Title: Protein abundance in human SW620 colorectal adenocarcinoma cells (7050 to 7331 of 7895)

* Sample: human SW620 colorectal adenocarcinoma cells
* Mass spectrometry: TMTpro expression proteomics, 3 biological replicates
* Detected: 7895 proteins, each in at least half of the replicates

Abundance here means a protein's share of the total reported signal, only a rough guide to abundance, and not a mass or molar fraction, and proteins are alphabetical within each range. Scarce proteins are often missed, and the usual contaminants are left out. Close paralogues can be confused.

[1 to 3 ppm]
ABCC10; ABHD6; ABLIM2; ABRACL; ACCS; ACOT11; ADAM22; ADPRH; AGA; ALG8; ALKBH6.
APLF; APOBEC3F; APPBP2; ARHGAP11A; ARHGEF35; ARL5A; ARNT2; ATP9A; ATP9B; BANP; BDH2.
BLTP2; BRIP1; BTBD2; C9orf40; CARD10; CARD19; CCDC102A; CCDC127; CCDC32; CCDC90B; CCNT2.
CDKN1C; CENPO; CEP120; CEP20; CFAP43; CHCHD4; CHPF2; CIAO2B; CISD3; CKAP2L; CLDN4.
CMTM3; CNST; COX17; CSGALNACT2; CSNK1G3; CUEDC1; CYTH1; DAPK3; DAZAP2; DCAF15; DEAF1.
DENND2B; DERL2; DESI2; DGCR6; DGKA; DIP2A; DIPK1A; DNMT3B; DOK7; DOT1L; E2F6.
EDEM2; EFCAB7; ELMO1; EME1; EMSY; EPHX4; EXPH5; F3; FAM161A; FANCG; FBH1.
FBXL15; FBXL17; FBXL6; FBXO6; FCHSD2; FGFRL1; FIZ1; FMNL3; FOXJ3; FUT1; FZD6.
GAB2; GALNT3; GANC; GDPGP1; GGNBP2; GM2A; GPATCH2; GPCPD1; GPSM2; GSDME; HABP4.
HERPUD1; HOXA7; HPGD; HSPG2; IFT80; IGF2; IMPACT; INO80D; INSR; IQCB1; KCT2.
KCTD1; KCTD17; KDF1; KIAA0930; KIAA1549; KLHL26; KMT2E; KMT5B; LARP6; LEPROT; LRP1.
LRRC41; LRRC45; LTBP3; MAN2A2; MAN2C1; MASTL; MBD4; MCL1; MCOLN1; METTL2A; METTL8.
MFAP3; MIER3; MLLT10; MMACHC; MON1A; MSL2; MSX2; MTURN; MYNN; MYO5B; NAPEPLD.
NBEAL1; NCKAP5L; NEK1; NELL2; NEURL4; NFIL3; NFIX; NFKBIA; NOTCH2; NPM2; ORAI2.
ORC1; OSBPL5; OSCP1; PAIP2B; PAPOLG; PCGF5; PCNX3; PDP2; PELI1; PFKFB4; PIGB.
PLEKHA8; PMM1; POLR3H; PPIC; PRELID1; PRKD3; PTTG1; QPCTL; QSOX1; RAB11A; RAB15.
RAB3A; RAB3D; RAB3IL1; RAD51D; RAPGEF1; RBL2; RECQL4; RFFL; RFLNB; RGPD1; RGS12.
RHPN2; RLF; RMDN2; RNF138; RNF34; RNFT2; RPL3L; SCYL3; SDR16C5; SEC11C; SECISBP2L.
SEMA4G; SERPINE2; SERPINF1; SIK3; SLC19A2; SLC25A17; SLC25A36; SLC43A2; SLC8A2; SMPD1; SNAPC1.
SNAPC2; SNX13; SNX14; SNX29; SPIRE2; SPRY1; SREBF1; SSH2; STARD13; STXBP4; STXBP6.
SUFU; SUOX; SUSD2; TAF11; TAF1B; TANC2; TASP1; TBC1D12; TCTN3; TERF1; TIMM8A.
TINAGL1; TMCC1; TMEM160; TMEM186; TMEM242; TMEM248; TMEM259; TMEM51; TMEM94; TMPRSS2; TNFAIP8.
TNFRSF10B; TNFRSF1B; TRDMT1; TRIM14; TRIM21; TRIM3; TRIM41; TRPC4AP; TSC22D2; TSPYL1; TTLL5.
TUBAL3; TWSG1; TXNDC11; TXNRD3; UBE2J2; UNC13B; USP38; USP54; VMA22; VPS13B; WDR53.
WLS; WNT5A; XRCC2; ZFAND1; ZFAND2B; ZMAT3; ZNF33A; ZNF345; ZNF414; ZNF445; ZNF569.
ZNF593; ZNF696; ZNF770; ZNF8; ZNF891; ZNRF3; ZRSR2P1.